Homo sapiens Oxidoreductase-like domain-containing protein 1 (OXLD1)

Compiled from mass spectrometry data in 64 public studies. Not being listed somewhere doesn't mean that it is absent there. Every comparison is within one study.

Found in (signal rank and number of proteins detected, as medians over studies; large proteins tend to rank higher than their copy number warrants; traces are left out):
• temporal lobe [no. 420 of 3800 (1 study)]
• A549-ACE2 cells (Homo sapiens with Severe acute respiratory syndrome coronavirus 2) [no. 1500 of 5700 (1 study)]
• A549-ACE2 cells [no. 1500 of 5700 (1 study)]
• A549-ACE2 cells (Homo sapiens with Severe acute respiratory syndrome-related coronavirus) [no. 1500 of 5700 (1 study)]
• bone marrow plasma cells [no. 1700 of 3900 (1 study)]
• colorectal cancer organoids [no. 2400 of 6400 (1 study)]
• brain [no. 2300 of 5100 (1 study)]
• hepatocytes [no. 2300 of 4800 (2 studies, 1300 to 3200)]
• jejunal enteroids [no. 2800 of 6700 (1 study)]
• H4 cells [no. 2700 of 5100 (1 study)]
• jejunal enterocytes [no. 3000 of 6200 (1 study)]
• HFF-1 cells (Homo sapiens with Human betaherpesvirus 5) [no. 2700 of 5100 (1 study)]
• liver [no. 2900 of 5100 (5 studies, 1700 to 4000)]
• colon cancer cells [no. 3700 of 6100 (1 study)]
• HEK293T cells [no. 4100 of 7100 (4 studies, 2900 to 5300)]
• right atrium [no. 3500 of 5200 (1 study)]
• bronchial epithelial cells (Homo sapiens with Severe acute respiratory syndrome coronavirus 2) [no. 3600 of 5400 (1 study)]
• mesenchymal stem cells [no. 4100 of 6800 (1 study)]
• bronchial epithelial cells (Homo sapiens with Severe acute respiratory syndrome-related coronavirus) [no. 3700 of 5400 (1 study)]
• HepG2 cells [no. 4000 of 6400 (2 studies, 2800 to 5300)]
• AML cells [no. 3900 of 6000 (1 study)]
• HEK293 cells [no. 4500 of 7700 (1 study)]
• SD-1 cells [no. 3900 of 5700 (1 study)]
• Jurkat cells [no. 4600 of 7500 (2 studies, 4100 to 5100)]
• SW480 cells [no. 4900 of 8500 (1 study)]
• MM6 cells [no. 4100 of 5900 (1 study)]
• HCT116 cells [no. 4400 of 6700 (3 studies, 3900 to 5600)]
• ovarian tumor [no. 5200 of 8900 (1 study)]
• leukemic stem/progenitor cells [no. 4900 of 7800 (1 study)]
• U-87 MG cells [no. 4800 of 7400 (1 study)]
• iPSC-derived cardiomyocytes [no. 5900 of 11000 (1 study)]
• cancer cell lines [no. 4800 of 7300 (1 study)]
• EBC-1 cells [no. 4800 of 7100 (1 study)]
• Ramos cells [no. 4700 of 6800 (1 study)]
• colon organoids [no. 4900 of 7500 (1 study)]
• A549 cells [no. 5000 of 7700 (4 studies, 1200 to 5200)]
• embryonic stem cells [no. 5000 of 7200 (1 study)]
• mobilized peripheral blood CD34+ cells [no. 5500 of 8300 (1 study)]
• lymphoma cell lines [no. 6000 of 9100 (1 study)]
• MCF7 cells [no. 5700 of 8300 (1 study)]
• MM.1S cells [no. 5800 of 8300 (1 study)]
• colorectal tumor [no. 6800 of 10000 (1 study)]
• MDA-MB-468 cells [no. 7300 of 11000 (1 study)]

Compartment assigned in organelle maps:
• mitochondrion [NCI-H1975 cells, NCI-H2009 cells, liver, HEK293 cells, SGBS adipocytes]

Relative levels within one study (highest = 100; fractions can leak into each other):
• COG-LL-355h cells 100, MN-60 cells 94, ALL-SIL cells 92, KARPAS-45 cells 86, down to 380 cells 34

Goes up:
• NS1 G184R vs NS1 G184 virus (dsRNA-binding mutant, F103/M106 background), in human A549 cells: quantified only in dsRBD mutant FM G184R (n=6)
• interferon alpha (500 U/mL, 16 h) vs untreated, in eGFP-expressing cells, in human A549 cells with doxycycline-induced expression of a V5-tagged protein: quantified only in eGFP IFN (n=3)
• cysteine-free medium vs complete medium (24 h), in human HEK293T cells: 1.5× (n=4)
• cysteine-free vs cysteine-containing medium, non-targeting siRNA, in human HEK293T cells: 1.7× (n=3)
• cysteine-free vs cysteine-containing medium, LRRC58 siRNA, in human HEK293T cells: 1.9× (n=3)
• narciclasine (24 h) vs DMSO, in human HMC3 microglial cells: 3.7× (n=3)
• Torin2 (24 h) vs DMSO, in human HMC3 microglial cells: 3.9× (n=3)
• day 13 of differentiation vs day 0 iPSCs, in human Ff-I01 iPSCs differentiated into hepatocyte-like cells in 2D culture: 1.5× (n=3)
• day 17 of differentiation vs day 0 iPSCs, in human Ff-I01 iPSCs differentiated into hepatocyte-like cells in 2D culture: 3.5× (n=2)
• day 21 of differentiation vs day 0 iPSCs, in human Ff-I01 iPSCs differentiated into hepatocyte-like cells in 2D culture: 2.3× (n=3)
• JPH203 vs untreated, in human MIA PaCa-2 pancreatic cancer cells: 1.4× (n=3)
• E14 (1 µM, 18 h) vs DMSO, in human MM.1S multiple myeloma cells: 2× (n=4)
• β-boswellic acid (50 µM, 48 h) vs untreated, in human PC-3 prostate cancer cells: 1.9× (n=3)
• day 18 vs day 0 of neuronal induction, 2D culture, in human ReNcell neural stem cells differentiated into neurons: 2.1× (n=2)
• day 18 vs day 0 of neuronal induction, 3D culture, in human ReNcell neural stem cells differentiated into neurons: 1.6× (n=2)
• FT671 vs DMSO, undifferentiated, in human SH-SY5Y neuroblastoma cells: quantified only in Undiff FT671 (n=3)

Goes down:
• indisulam (24 h) vs DMSO, in human HCT116 cells: 1.8× (n=6)
• 10-fold excess cysteine vs complete medium (24 h), in human HEK293T cells: 1.8× (n=4)
• MG132 vs DMSO in complete medium, in human HEK293T cells: 2.4× (n=4)
• MLN4924 vs DMSO in complete medium, in human HEK293T cells: 2.4× (n=4)
• MG132 vs DMSO in cysteine-free medium, in human HEK293T cells: 2.1× (n=4)
• MLN4924 vs DMSO in cysteine-free medium, in human HEK293T cells: 1.9× (n=4)
• elesclomol with CuCl2 vs vehicle (DMSO), in human HT-1080 fibrosarcoma cells: 1.5× (n=3)
• apical-out suspension culture vs Matrigel culture, both in differentiation medium for 6 days, in human jejunal enteroids derived from adult stem cells: 3.1× (n=4)
• 10-fold excess cysteine vs complete medium (24 h), in human SKBR3 cells: 2.4× (n=3)

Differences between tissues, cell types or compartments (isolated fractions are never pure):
• membrane/organelle fraction vs cytosol, resting cells, in Homo sapiens CD4+ T cells: 2.9× higher (n=3)
• FOXJ1-positive vs FOXJ1-negative epithelium, in laser-microdissected epithelial cells from human fallopian tube lesions and high-grade serous carcinoma: 1.6× higher (n=25)
• hiPS cells vs HEK293 cells, both carrying inducible KRAB-dCas9, in Homo sapiens: 10× higher (n=3)